**rpc2 (DNA-directed RNA polymerase III subunit RPC2) in Schizosaccharomyces pombe**

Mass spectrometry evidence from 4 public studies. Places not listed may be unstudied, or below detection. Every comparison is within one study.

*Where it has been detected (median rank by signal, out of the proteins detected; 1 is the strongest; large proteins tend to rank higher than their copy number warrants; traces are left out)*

cultured cells  no. 1400 of 3000 (2 studies, 1200 to 1600)

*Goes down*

phosphate-free medium for 8 h vs before starvation, in Schizosaccharomyces pombe whole-cell lysates: 1.4x
phosphate-free medium for 12 h vs before starvation, in Schizosaccharomyces pombe whole-cell lysates: 1.3x

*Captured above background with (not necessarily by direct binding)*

GFP-CENP-A (Cnp1) pull-down vs untagged control, in anti-GFP pull-downs of MNase-solubilized chromatin from fission yeast cells: 21x (n=4)
Hap2-GFP pull-down vs untagged control, in anti-GFP pull-downs from fission yeast cells: quantified only in Hap2-GFP bait (n=3)
Ino80-3HA pull-down vs untagged control, in anti-HA pull-downs from fission yeast cells: quantified only in Ino80-HA bait (n=3)